FKBP4 (Peptidylprolyl isomerase), Cavia porcellus

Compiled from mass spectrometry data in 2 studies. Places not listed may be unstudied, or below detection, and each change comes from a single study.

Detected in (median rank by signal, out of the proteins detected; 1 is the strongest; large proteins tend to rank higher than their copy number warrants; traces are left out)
choroid  #340 of 6700 (1 study)
sclera  #380 of 6100 (1 study)
retina  #440 of 6600 (1 study)
cochlea  #660 of 1300 (1 study)